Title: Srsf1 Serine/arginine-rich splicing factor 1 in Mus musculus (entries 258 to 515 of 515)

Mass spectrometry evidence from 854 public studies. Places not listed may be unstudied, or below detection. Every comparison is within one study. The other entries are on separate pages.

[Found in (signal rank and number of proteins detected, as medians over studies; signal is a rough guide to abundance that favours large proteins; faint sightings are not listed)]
hepatocytes: rank 840 of 5300 (4 studies, 260 to 1300)
bone marrow-derived macrophages: rank 690 of 3600 (13 studies, middle half 430 to 720)
liver sinusoidal endothelial cells: rank 940 of 6500 (1 study)
kidney tubules: rank 920 of 6100 (2 studies, 640 to 1200)
ML-1 cells: rank 1000 of 7000 (1 study)
epididymal white adipose tissue: rank 840 of 4800 (5 studies, 680 to 940)
alveolar macrophages: rank 770 of 4000 (1 study)
aorta: rank 730 of 3600 (5 studies, 380 to 1000)
striatum: rank 840 of 4700 (11 studies, middle half 630 to 1000)
liver-recruited macrophages: rank 830 of 4600 (1 study)
RAW264.7 cells (Mus musculus with Streptococcus suis): rank 660 of 2800 (1 study)
mini-oocytes: rank 970 of 6000 (1 study)
monocytic MDSCs: rank 540 of 1900 (1 study)
liver: rank 860 of 4600 (92 studies, middle half 660 to 1100)
colon tuft cells: rank 360 of 830 (1 study)
Hoxb8-derived macrophages: rank 840 of 4300 (1 study)
cecum: rank 840 of 4200 (1 study)
diaphragm: rank 1000 of 6100 (1 study)
intestinal crypts: rank 800 of 3800 (2 studies, 630 to 980)
3T3-L1 adipocytes: rank 720 of 3000 (1 study)
pericytes: rank 930 of 5000 (1 study)
TtT/GF cells: rank 580 of 2000 (1 study)
right atrium: rank 980 of 5500 (2 studies, 440 to 1500)
left ventricle: rank 910 of 4700 (6 studies, 660 to 1600)
intestinal crypt (Paneth cell-enriched): rank 420 of 1000 (1 study)
granulosa cells: rank 760 of 3200 (1 study)
liver endothelial cells: rank 860 of 4100 (1 study)
cardiac endothelial cells: rank 620 of 2100 (1 study)
C2C12 myoblasts: rank 560 of 1700 (1 study)
left atrium: rank 1000 of 5300 (2 studies, 460 to 1500)
hippocampus: rank 880 of 4100 (42 studies, middle half 630 to 1200)
oocytes: rank 830 of 3600 (5 studies, 280 to 1000)
thalamus: rank 1000 of 5200 (2 studies)
kidney (Mus musculus with Mouse kidney parvovirus): rank 650 of 2100 (1 study)
full-grown oocytes: rank 820 of 3200 (2 studies, 740 to 900)
intestinal smooth muscle: rank 460 of 960 (1 study)
right ventricle: rank 1000 of 4800 (4 studies, 610 to 1600)
superior mesenteric artery: rank 730 of 2400 (1 study)
soleus muscle: rank 1000 of 4500 (6 studies, 640 to 2200)
prefrontal cortex: rank 1100 of 5600 (4 studies, 990 to 1200)
kidney cortex: rank 640 of 1700 (2 studies, 410 to 870)
pulmonary artery smooth muscle cells: rank 730 of 2200 (1 study)
hypothalamus: rank 970 of 3900 (9 studies, middle half 820 to 1300)
tear fluid: rank 560 of 1300 (2 studies, 190 to 930)
immortalized macrophages: rank 910 of 3400 (2 studies, 600 to 1200)
cardiomyocytes: rank 990 of 3900 (2 studies, 840 to 1100)
brown adipose tissue: rank 1100 of 4500 (10 studies, middle half 820 to 1200)
flexor digitorum brevis muscle: rank 650 of 1700 (1 study)
muscle: rank 970 of 3500 (2 studies, 740 to 1200)
heart: rank 1000 of 3900 (29 studies, middle half 830 to 1400)
suprachiasmatic nucleus: rank 640 of 1500 (1 study)
aortic root: rank 870 of 2400 (1 study)
lacrimal gland: rank 680 of 1500 (1 study)
MII oocytes: rank 1300 of 5200 (3 studies, 180 to 1300)
cornea: rank 540 of 880 (1 study)
aortic arch: rank 810 of 1900 (2 studies, 760 to 860)
KPK cells: rank 1100 of 3700 (1 study)
mixed forebrain culture: rank 1100 of 3300 (1 study)
tibialis anterior muscle: rank 930 of 2500 (2 studies, 780 to 1100)
gastric epithelial cells: rank 1200 of 4400 (1 study)
oocytes and preimplantation embryos: rank 980 of 2600 (1 study)
colonic mucus: rank 760 of 1500 (1 study)
GT1-7 cells: rank 1200 of 3700 (1 study)
skeletal muscle: rank 1200 of 3500 (14 studies, middle half 830 to 1400)
saliva: rank 1000 of 2700 (1 study)
bone marrow-derived macrophages (Mus musculus with Mycobacterium avium): rank 930 of 2100 (1 study)
Purkinje cells: rank 1000 of 2600 (1 study)
motor cortex: rank 940 of 2100 (1 study)
retinal progenitor cells: rank 1400 of 4700 (1 study)
cortex: rank 1100 of 2500 (3 studies, 480 to 1100)
intestinal villus: rank 670 of 1000 (1 study)
quadriceps muscle: rank 1300 of 4000 (3 studies, 710 to 2800)
nucleus accumbens: rank 940 of 1900 (3 studies, 840 to 1600)
2-cell embryo: rank 1100 of 2200 (1 study)
gastrocnemius muscle: rank 1300 of 3100 (6 studies, 810 to 2300)
extensor digitorum longus muscle: rank 1300 of 3400 (2 studies, 770 to 1900)
spinal cord: rank 1400 of 3400 (4 studies, 450 to 2000)
1-cell embryo: rank 1200 of 2500 (1 study)
hippocampal slice culture: rank 1000 of 1700 (1 study)
caudate putamen: rank 950 of 1500 (1 study)
ventral mesencephalon: rank 960 of 1500 (1 study)
cecal submucosal edema: rank 1200 of 2100 (1 study)
sperm: rank 1700 of 4200 (3 studies, 1200 to 1800)
reticulocytes: rank 1300 of 1900 (1 study)
renal proximal tubule cells: rank 1300 of 2000 (1 study)
cerebrospinal fluid: rank 1500 of 2500 (2 studies, 1400 to 1600)
synovial fluid: rank 1300 of 2000 (1 study)
triceps brachii muscle: rank 1400 of 2000 (1 study)
lens fiber cells: rank 1500 of 2300 (1 study)
ventral tegmental area: rank 1800 of 3200 (1 study)
tendon: rank 1700 of 3000 (2 studies, 1100 to 2300)
medial prefrontal cortex: rank 1500 of 2400 (1 study)
muscle-tendon junction: rank 1800 of 3400 (1 study)
cortico-hippocampal neurons: rank 2000 of 3800 (1 study)
blood plasma: rank 1700 of 2400 (1 study)

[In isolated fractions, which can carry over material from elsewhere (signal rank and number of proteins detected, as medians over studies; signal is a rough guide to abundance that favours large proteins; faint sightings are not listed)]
liver, nucleus: rank 20 of 2800 (1 study)
brain, nucleus: rank 20 of 1600 (2 studies, 10 to 29)
pachytene/diplotene/diakinesis spermatocytes, chromatin: rank 31 of 2000 (1 study)
mesothelial cells, membranes: rank 69 of 6000 (1 study)
small intestinal epithelial cells, membranes: rank 79 of 6400 (1 study)
forebrain excitatory neurons, nucleus: rank 50 of 2100 (1 study)
early differentiated embryonic stem cells, chromatin: rank 77 of 4200 (1 study)
embryonic stem cells, chromatin: rank 71 of 3400 (6 studies, 20 to 99)
MIN6 cells, extracellular vesicles: rank 42 of 1100 (1 study)
embryonic stem cells, nucleus: rank 84 of 4200 (3 studies, 63 to 380)
hepatic stellate cells, membranes: rank 84 of 3900 (1 study)
leptotene/zygotene spermatocytes, chromatin: rank 58 of 1700 (1 study)
brain microvessels, microvascular fragments: rank 140 of 9100 (1 study)
embryonic stem cells, nuclear extract: rank 88 of 3200 (2 studies, 85 to 90)
epiblast stem cells, chromatin: rank 110 of 4000 (1 study)
dental epithelium, cytoplasm: rank 50 of 790 (1 study)
brain, RNA-bound proteins (XRNAX): rank 49 of 670 (1 study)
bone marrow neutrophils, neutrophil extracellular traps: rank 150 of 4600 (1 study)
C2C12 cells, nucleus: rank 170 of 5800 (1 study)
retina outer nuclear layer, outer nuclear layer: rank 140 of 3200 (1 study)
stem cells, chromatin: rank 160 of 4300 (1 study)
bone marrow neutrophils, neutrophil extracellular traps (Mus musculus with SFTS virus): rank 180 of 4200 (1 study)
iKras PDAC cells, RNA-bound proteins (OOPS interface): rank 140 of 2200 (1 study)
Neuro-2a cells, insoluble fraction: rank 88 of 800 (1 study)
bone marrow, cytoplasm: rank 280 of 7300 (1 study)
mouse embryonic fibroblasts, extracellular vesicles: rank 66 of 380 (1 study)
hepatic stellate cells, cytosol: rank 210 of 3100 (1 study)
embryonic stem cells, mitotic chromosomes: rank 210 of 3100 (1 study)
pluripotent stem cells, chromatin: rank 280 of 5600 (1 study)
cytotoxic T cells, culture medium: rank 120 of 1000 (1 study)
retina, membranes: rank 260 of 4200 (1 study)
bone marrow, membranes: rank 380 of 8500 (1 study)
small intestinal epithelial cells, cytosol: rank 300 of 4900 (1 study)
spinal cord, insoluble fraction: rank 260 of 3800 (1 study)
testis, 80S ribosomes: rank 160 of 1300 (1 study)
RAW264.7 cells, extracellular vesicles: rank 130 of 930 (1 study)
dermal microvascular endothelial cells, extracellular vesicles: rank 250 of 3300 (1 study)
T-cell blasts, exosomes: rank 240 of 3100 (1 study)
dental epithelium, nucleus: rank 200 of 2000 (1 study)
prostate dorsolateral lobe, extracellular matrix: rank 160 of 1200 (1 study)
brain, peptide fraction (molecular weight cut-off filtrate): rank 120 of 630 (1 study)
primary hepatocytes, culture medium: rank 260 of 2900 (1 study)
liver, post-nuclear supernatant: rank 300 of 3800 (1 study)
cortical neuron soma, soma: rank 390 of 5800 (1 study)
mesothelial cells, cytosol: rank 340 of 4200 (1 study)
pancreas, soluble fraction: rank 340 of 4000 (1 study)
pancreatic cancer cells, culture medium: rank 280 of 2800 (1 study)
liver, nuclear extract: rank 460 of 6500 (1 study)
MC3T3-E1 osteoblasts, extracellular vesicles: rank 150 of 650 (1 study)
pancreatic cancer cell lines, culture medium: rank 150 of 650 (1 study)
iKras PDAC cells, OOPS organic phase: rank 320 of 2600 (1 study)
kidney, nuclear extract: rank 540 of 7200 (1 study)
cortical cultures, culture medium: rank 320 of 2500 (1 study)
C2C12 cells, cytoplasm: rank 550 of 6900 (1 study)
cerebral cortex, synaptoneurosomes: rank 620 of 8600 (1 study)
cancer-associated fibroblasts, culture medium: rank 410 of 3400 (1 study)
T cells, extracellular vesicles: rank 170 of 620 (1 study)
liver, pericentric heterochromatin: rank 330 of 2100 (1 study)
8661 pancreatic cancer cells, culture medium: rank 370 of 2600 (1 study)
3T3-J2 fibroblasts, culture medium: rank 250 of 1100 (1 study)
J774 macrophages, light membranes: rank 420 of 3100 (1 study)
SCLC cells, extracellular vesicles: rank 370 of 2300 (1 study)
cortical cultures, culture medium (Mus musculus with Human alphaherpesvirus 1): rank 410 of 2600 (1 study)
hepatocytes, culture medium: rank 300 of 1400 (1 study)
Melan-a cells, culture medium: rank 240 of 850 (1 study)
lung, nuclear extract: rank 740 of 7400 (1 study)
tail tendon, high salt/SDS extract: rank 290 of 1100 (1 study)
Tm1 cells, culture medium: rank 270 of 940 (1 study)
frontal cortex, synaptosomes: rank 520 of 3000 (1 study)
bone marrow-derived macrophages, culture medium: rank 330 of 1200 (1 study)
embryonic stem cells, cytosol: rank 570 of 3300 (1 study)
embryonic fibroblasts, chromatin gradient fraction 4: rank 460 of 1900 (1 study)
liver, cytoplasm: rank 870 of 6600 (1 study)
astrocytes, culture medium: rank 630 of 3400 (1 study)
cerebral cortex, cytosol: rank 1000 of 8200 (1 study)
9091 pancreatic cancer cells, culture medium: rank 610 of 2700 (1 study)
embryonic fibroblasts, chromatin gradient fraction 2: rank 510 of 1900 (1 study)
RAW264.7 cells, phagosomes: rank 620 of 2800 (1 study)
retina photoreceptor segments, photoreceptor segments: rank 650 of 3000 (1 study)
skeletal muscle, soluble fraction: rank 690 of 3100 (1 study)
kidney, extracted fraction: rank 610 of 2300 (1 study)
heart left ventricle, soluble fraction: rank 800 of 3800 (1 study)
brain, synaptoneurosomes: rank 880 of 4300 (1 study)
T-cell blasts, T-cell immunological synaptosomes: rank 810 of 3300 (1 study)
hippocampus, cytosol: rank 1300 of 7800 (1 study)
gonadal white adipocytes, culture medium: rank 1200 of 6900 (1 study)
tail tendon, soluble fraction: rank 760 of 2500 (1 study)
MH-S cells, extracellular vesicles: rank 1000 of 4300 (1 study)
brown adipocytes, mitochondria: rank 950 of 3200 (1 study)
embryonic fibroblasts, membranes: rank 1000 of 3700 (1 study)

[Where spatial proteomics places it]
nucleus: RAW264.7 cells
nucleus, non-chromatin: E14TG2a cells

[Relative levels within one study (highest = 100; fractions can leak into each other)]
spleen 100, thymus 59, lung 3
blastocyst 100, morula 72, 8-cell embryo 53, 4-cell embryo 49, down to late 1-cell embryo 27
liver nucleus 100, brain nucleus 96, liver pericentric heterochromatin 6, brain pericentric heterochromatin 1
microglia 100, cultured microglia 26, BV-2 cells 24
kidney 100, liver 89, large intestine 68, small intestine 65, down to skeletal muscle 25
fractions of neural stem cells: nucleus 100, cytosol 47, whole 33
cerebellum 100, olfactory bulb 61, tectum 53, frontal cortex 53, down to hippocampus 37
rod photoreceptors 100, cone photoreceptors 28, retina 8
fractions of 4T1 cells: small extracellular vesicles 100, 2800 g pellet 48, large extracellular vesicles 28, blebbisomes 14, down to motile vesicles 3

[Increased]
trametinib plus nintedanib (7 days) vs untreated — secreted proteins in concentrated culture supernatant of mouse 9091 pancreatic cancer cells — 1.7x (n=3)
blastocyst vs full-grown oocyte — blastocysts from C57BL/6J female x PWK/PhJ male mice, cultured in vitro from 8-cell embryos vs full-grown oocytes of C57BL/6J female mice — 17x (n=2)
neonatal vs normal-hearing adult — cochleae of male BALB/c mice vs cochleae of adult male BALB/c mice — 18x (n=3)
lysolecithin lesion at 7 dpi vs no injection — corpus callosum of mice — 3.4x (n=4)
lysolecithin lesion at 14 dpi vs no injection — corpus callosum of mice — 2.5x (n=5)
RAPIDASH eluate vs sucrose cushion pellet — ribosome-associated proteins enriched by RAPIDASH from mouse E14 embryonic stem cells vs ribosome-containing sucrose cushion pellet from mouse E14 embryonic stem cells — 1.9x (n=3)
4 weeks high-fat diet then 4 weeks chow vs 8 weeks regular chow — epididymal visceral white adipose tissue of mice — 2x (n=5)
48 h vs 0 h — mouse embryonic stem cell-derived gastruloids — 1.5x (n=3)
Bud23 knockout (Mck-Cre) vs Cre-negative littermate control — hearts of 26-day-old Bud23 fl/fl mice — 1.5x (n=3)
wild-type Citrobacter rodentium infection vs uninfected — intestinal epithelial cells isolated from the colon of mice — 1.6x (n=2)
unilateral ureteral obstruction vs sham operation — kidney of adult mice — 1.8x (n=5)
Apc/Smad4 intestinal cancer cachexia vs wild-type littermates, females — liver of C57BL/6N-background mice — 1.3x (n=2)
MYC-driven hepatocellular carcinoma (MYC on) vs normal liver (MYC off) — liver of LAP-tTA/tetO-MYC mice — 4.4x (n=9)
4T1 tumor-bearing sham-irradiated vs non-tumor-bearing control — lungs of adult female Balb/c mice — 2.2x (n=4)
IgE and IL-4 vs untreated — cultured primary mouse mast cells — 2x (n=4)
IgE and IL-33 vs untreated — cultured primary mouse mast cells — 1.6x (n=4)
IL-4 and IL-33 vs untreated — cultured primary mouse mast cells — 1.8x (n=4)
IgE, IL-4 and IL-33 vs untreated — cultured primary mouse mast cells — 1.6x (n=4)
exercise training vs sedentary — triceps muscle of mice — 2x (n=5)

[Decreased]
anti-CD40 + IL-4 (40 h) vs naive — B cells purified from lymph nodes of adult C57BL/6 mice — 1.6x (n=3)
CRM12 C. rodentium-attached cells (6 dpi) vs uninfected — EpCAM+ colonic epithelial cells sorted from distal colon of C57BL/6 mice — 1.4x (n=3)
C. rodentium-attached vs non-attached cells, CRM12 infection at 6 dpi — EpCAM+ colonic epithelial cells sorted from distal colon of C57BL/6 mice — 1.3x (n=3)
Ctu1 knockout vs control, both with 50 nM rapamycin — mouse EPP2 pancreatic cancer cells with doxycycline-induced Cas9 — 1.7x (n=5)
Elp3 knockout vs control, both with 50 nM rapamycin — mouse EPP2 pancreatic cancer cells with doxycycline-induced Cas9 — 1.7x (n=5)
50 nM rapamycin (40 h) vs DMSO in Ctu1 knockout cells — mouse EPP2 pancreatic cancer cells with doxycycline-induced Cas9 — 1.7x (n=5)
4 weeks vs 1 week of age — kidney of C57BL/6J mice — 1.7x (n=10)
lorlatinib vs DMSO — mouse lung tumor-derived cells expressing Eml4-Alk variant 3 — 1.8x (n=4)
postnatal day 5 vs day 2 — oocytes isolated from mouse ovaries — 2x (n=6)
high-fat diet in low responders vs control diet — visceral white adipose tissue of adult male C57BL/6 mice — 1.6x (n=6)

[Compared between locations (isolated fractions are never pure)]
MoVes vs small EVs — extracellular vesicles from mouse 4T1 breast cancer cells — 31x lower (n=3)
MoVes vs large EVs — extracellular vesicles from mouse 4T1 breast cancer cells — 11x lower (n=3)
pericentric heterochromatin vs whole nuclei, brain — Mus musculus brain — 150x lower (n=3)
brain capillary fraction vs whole brain lysate — Mus musculus — 1.9x higher (n=4)
isolated brain endothelial cells vs full brain tissue — Mus musculus — 3.2x higher (n=4)
cerebellum vs frontal cortex — Mus musculus — 1.9x higher (n=8)
dentate gyrus granule cells vs CA pyramidal cells — Mus musculus — 1.9x higher (n=2)
dorsal spinal cord vs dorsal root ganglia — Mus musculus — 1.8x lower (n=6)
kidney vs brain — Mus musculus — 1.7x higher (n=2)
pericentric heterochromatin vs whole nuclei, liver — Mus musculus liver — 16x lower (n=3)
liver vs brain — Mus musculus — 1.3x lower (n=2)
lung vs liver — Mus musculus membranes — 4.3x higher (n=3)
lung vs liver, ZT7 — Mus musculus nuclear extract — 2.1x lower (n=3)
nucleus vs whole cell input — mouse neural stem cells — 2.8x higher (n=4)
nucleus vs cytosol — mouse neural stem cells — 1.9x higher (n=4)
outer nuclear layer vs photoreceptor segments, in control mice — Mus musculus — 6.4x higher (n=6)
TIS vs parental cell lysate — Mus musculus T-cell blasts — 5x lower (n=3)
exosomes vs parental cell lysate — Mus musculus T-cell blasts — 2.3x higher (n=3)
TIS vs parental cell lysate — Mus musculus T-cell blasts — 2.5x lower (n=3)
thymus vs spleen — Mus musculus — 1.9x lower (n=3)

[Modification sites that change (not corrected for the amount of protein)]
S199 phosphorylation (Q6PDM2): chronic insulin vs untreated, both insulin-stimulated — mouse 3T3-L1 adipocytes differentiated in culture — 1.7x higher (n=4)
S199 phosphorylation (Q6PDM2): JAK2 V617F vs wild-type JAK2, both untreated — mouse Ba/F3 pro-B cells expressing JAK2 — 1.6x lower (n=4)
S199 and/or S201 phosphorylation (Q6PDM2): P301S (PS19) tauopathy model vs wild type — brain (anterior left hemisphere) of mice — 2.3x lower (n=4)
S2 phosphorylation (Q6PDM2): JAK2 V617F vs wild-type JAK2, both untreated — mouse Ba/F3 pro-B cells expressing JAK2 — 1.8x lower (n=4)
S2 phosphorylation (Q6PDM2): Ybx1 shRNA knockdown vs non-targeting shRNA — mouse Ba/F3 pro-B cells expressing JAK2 V617F — 2.6x lower (n=4)
S201 phosphorylation (Q6PDM2): chronic insulin vs untreated, both insulin-stimulated — mouse 3T3-L1 adipocytes differentiated in culture — 1.7x higher (n=4)
S201+S205 phosphorylation (Q6PDM2): TrkC D240A;D242A knock-in vs wild type — cortex of 4-6 week-old mice — 1.3x lower (n=4)
S205 phosphorylation (Q6PDM2): chronic insulin vs untreated, both insulin-stimulated — mouse 3T3-L1 adipocytes differentiated in culture — 1.8x higher (n=4)
S205 phosphorylation (Q6PDM2): MEK inhibitor vs DMSO — mouse Ba/F3 pro-B cells expressing JAK2 V617F — 2.3x higher (n=4)
S234 and/or S238 phosphorylation (Q6PDM2): JAK2 V617F vs wild-type JAK2, both untreated — mouse Ba/F3 pro-B cells expressing JAK2 — 4.5x lower (n=4)
S234 and/or S238 phosphorylation (Q6PDM2): EPO vs untreated, wild-type JAK2 — mouse Ba/F3 pro-B cells expressing JAK2 — 3x lower (n=4)
S242 phosphorylation (Q6PDM2): 450 mOsm/l medium vs 350 mOsm/l control, both at 37 °C — quiescent primary lung fibroblasts from mice, grown to confluence in culture — 1.6x higher (n=2)
S242 phosphorylation (Q6PDM2): 32 °C vs 37 °C, both in 350 mOsm/l medium — quiescent primary lung fibroblasts from mice, grown to confluence in culture — 2.1x lower (n=2)